## Homo sapiens CAPRIN2 Caprin-2 [Q6IMN6]

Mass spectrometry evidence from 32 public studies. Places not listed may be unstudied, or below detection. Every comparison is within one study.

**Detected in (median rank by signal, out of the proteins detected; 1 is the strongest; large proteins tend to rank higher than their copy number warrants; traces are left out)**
oocytes [no. 270 of 1900 (1 study)]
germinal vesicle oocytes [no. 1100 of 6000 (1 study)]
2-cell embryo [no. 2100 of 6100 (1 study)]
SCaBER cells [no. 2500 of 5400 (1 study)]
RKO cells [no. 2900 of 7200 (2 studies, 1700 to 4200)]
PC-3 cells [no. 5000 of 9000 (1 study)]
SK-MEL-28 cells [no. 5600 of 11000 (1 study)]
valve interstitial cells [no. 5000 of 7600 (1 study)]
induced pluripotent stem cells [no. 5000 of 7100 (1 study)]
LP-1 cells [no. 5500 of 8100 (1 study)]
OPM-2 cells [no. 5600 of 8100 (1 study)]
ARPE-19 cells [no. 5700 of 8300 (1 study)]
HEK293 cells [no. 6600 of 11000 (1 study)]
1321N1 cells [no. 6800 of 11000 (1 study)]

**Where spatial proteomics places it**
nucleus (UniProt gives cytoplasm and mitochondrion) [NCI-H2009 cells]
cytosol [SGBS preadipocytes]

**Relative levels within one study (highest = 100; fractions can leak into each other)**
BT-549 cells 100, MDA-MB-231 cells 54, HCC2157 cells 39, HCC1937 cells 38, down to MDA-MB-453 cells 21
RKO cells 100, induced pluripotent stem cells 19, HT-29 cells 18

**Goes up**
day 60 vs day 5 of maturation, wild type, in human iPSC-derived cardiomyocytes: quantified only in WT day 60 flat (n=3)
erdafitinib-resistant vs parental, in human JMSU1 bladder cancer cells: 2-fold (n=3)
large cell neuroendocrine carcinoma vs adenocarcinoma, in early-stage non-small cell lung cancer tumours: 1.5-fold (n=10)
palbociclib (7 days) vs DMSO, in serum-containing medium, in human MDA-MB-231 breast cancer cells: 2.3-fold (n=2)
palbociclib (7 days) vs DMSO, serum-free medium for the last 24 h, in human MDA-MB-231 breast cancer cells: 1.8-fold (n=3)
5 uM brequinar (24 h) vs DMSO, in human PaTu-8902 pancreatic cancer cells: 1.3-fold (n=3)
500 nM decitabine vs untreated, in human SKOV3-IP1 ovarian cancer cells: 2.3-fold (n=3)

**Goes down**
gefitinib (48 h) vs untreated, both with control siRNA, in human A431 epidermoid carcinoma cells: 1.8-fold (n=3)
FBL knockdown vs scrambled control, 96 h, in cultured human cells: 1.9-fold (n=3)
abasic-modified miR-34a vs negative control siRNA, in human HEK293T cells: 1.3-fold (n=5)
DMAG-17 (3 days) vs untreated, in proliferative early-passage human IMR90 lung fibroblasts: quantified only in untreated (n=3)
differentiation day 1 (24 h) vs proliferating myoblasts (day -1), in immortalized human KM155C25 skeletal muscle satellite cells: 1.4-fold (n=3)
differentiation day 3 (72 h) vs proliferating myoblasts (day -1), in immortalized human KM155C25 skeletal muscle satellite cells: 1.3-fold (n=3)
differentiation day 4 (96 h) vs proliferating myoblasts (day -1), in immortalized human KM155C25 skeletal muscle satellite cells: 1.3-fold (n=3)
JNJ-64619178 plus indisulam (96 h) vs DMSO, in human PSN1 pancreatic cancer cells: 1.6-fold (n=8)
1 nM R1881 for 28 h vs DMSO, in human VCaP prostate cancer cells after 2 days in hormone-deprived medium: 1.8-fold (n=3)

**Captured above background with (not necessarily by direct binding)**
EZH2 pull-down vs IgG control, in anti-EZH2 pull-downs from human DIPG007 diffuse midline glioma cells vs anti-IgG control pull-downs from human DIPG007 diffuse midline glioma cells: quantified only in EZH2 IP (n=3)
NS5 BioID vs negative control, in BioID proximity-labelled proteins from human T-REx HEK293 cells: 6.5-fold (n=4)
MX2-TurboID fusion vs TurboID released from MX2 (T2A control), both infected with HSV-1, in streptavidin pull-downs of biotinylated proteins from human U87-MG cells expressing doxycycline-induced MX2 constructs with TurboID: 2.2-fold (n=4)

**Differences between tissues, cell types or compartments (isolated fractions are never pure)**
RKO cells vs iPSCs, in Homo sapiens: 5.2-fold higher (n=3)

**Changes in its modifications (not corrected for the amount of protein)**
S566 phosphorylation (Q6IMN6): MRTX1257 (24 h) vs DMSO, in human MIA PaCa-2 pancreatic cancer cells: 1.5-fold lower (n=4)
S660 phosphorylation (Q6IMN6): 10% serum (10 min) vs untreated, in human cardiac myocytes (HCM) in culture: 1.5-fold higher (n=4)
S660 phosphorylation (Q6IMN6): 10% serum (10 min) vs untreated, in human DLD-1 cells: 14-fold higher (n=4)
S660 phosphorylation (Q6IMN6): 10% serum (10 min) vs untreated, in human HaCaT cells: 4.7-fold higher (n=4)
S660 phosphorylation (Q6IMN6): MRTX1257 (24 h) vs DMSO, in human MIA PaCa-2 pancreatic cancer cells: 1.4-fold lower (n=4)
S949 phosphorylation (Q6IMN6): MRTX1257 (24 h) vs DMSO, in human MIA PaCa-2 pancreatic cancer cells: 1.5-fold lower (n=4)
T544 phosphorylation (Q6IMN6): 10% serum (10 min) vs untreated, in human cardiac myocytes (HCM) in culture: 5.4-fold higher (n=4)
T873 phosphorylation (Q6IMN6): kinase-dead DYRK1A(K188R)-SFB vs wild-type DYRK1A-SFB overexpression, in human RPE-1 retinal pigment epithelial cells: 1.5-fold lower (n=4)